Title: Krt35 (Keratin, type I cuticular Ha5), Mus musculus

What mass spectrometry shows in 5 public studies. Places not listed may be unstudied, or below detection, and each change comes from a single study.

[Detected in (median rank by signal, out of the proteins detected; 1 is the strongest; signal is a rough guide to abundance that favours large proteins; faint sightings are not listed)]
• forepaw — rank 320 of 1800 (1 study)
• saliva — rank 470 of 2700 (1 study)
• tear fluid — rank 350 of 1100 (1 study)
• skin — rank 1800 of 5400 (2 studies, 350 to 3200)